== Gigyf1 (GRB10 interacting GYF protein 1) in Rattus norvegicus [D3ZQJ3] ==

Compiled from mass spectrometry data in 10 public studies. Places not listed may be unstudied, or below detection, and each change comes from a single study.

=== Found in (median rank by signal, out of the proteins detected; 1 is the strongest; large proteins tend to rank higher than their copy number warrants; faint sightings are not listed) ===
* INS-1 cells	#1800 of 5000 (1 study)
* heart primordium	#3900 of 7200 (1 study)
* primitive heart tube	#4000 of 7100 (1 study)
* neurointermediate lobe of pituitary	#4100 of 7300 (2 studies, 3700 to 4500)
* hippocampus	#4200 of 7300 (2 studies, 3900 to 4500)
* INS-1E cells	#5000 of 10000 (1 study)
* heart	#4600 of 6700 (1 study)

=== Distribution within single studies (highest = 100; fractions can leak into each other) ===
* fractions of INS-1E cells: nucleus 100, cytoplasm 49, whole 45, membranes 20

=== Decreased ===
* neonatal rat ventricular myocytes in culture; Tbx18 transduction vs GFP transduction: 1.3x (n=5)

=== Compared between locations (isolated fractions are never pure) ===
* Rattus norvegicus INS-1E cells; membrane fraction vs total lysate: 2.7x lower (n=3)
* Rattus norvegicus INS-1E cells; nucleus vs total lysate: 2.1x higher (n=3)

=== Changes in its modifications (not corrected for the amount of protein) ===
* S137 phosphorylation (D3ZQJ3): differentiated rat L6 myotubes; aripiprazole vs untreated: 2.6x lower (n=4)
* S24 phosphorylation (D3ZQJ3): differentiated rat L6 myotubes; hyperosmotic stress vs untreated: 1.9x higher (n=3)
* S28 phosphorylation (D3ZQJ3): differentiated rat L6 myotubes; hyperosmotic stress vs untreated: 1.9x higher (n=3)
* S858 phosphorylation (D3ZQJ3): differentiated rat L6 myotubes; DNP vs untreated: 3.6x higher (n=4)
* S858 phosphorylation (D3ZQJ3): differentiated rat L6 myotubes; aripiprazole vs untreated: 3.8x higher (n=4)
* S858 phosphorylation (D3ZQJ3): differentiated rat L6 myotubes; AICAR and A-769662 vs untreated: 2.1x higher (n=3)